Anopheles gambiae Ribosome biogenesis protein WDR12 homolog (AGAP007244)

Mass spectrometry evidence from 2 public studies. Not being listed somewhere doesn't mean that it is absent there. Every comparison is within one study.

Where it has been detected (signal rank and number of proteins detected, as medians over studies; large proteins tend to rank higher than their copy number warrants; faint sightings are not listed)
* Ag55 cells (Anopheles gambiae with Autographa californica multiple nucleopolyhedrovirus): #640 of 1300 (1 study)
* salivary gland: #1600 of 2600 (1 study)
* salivary gland (Anopheles gambiae with Plasmodium berghei): #1700 of 3000 (1 study)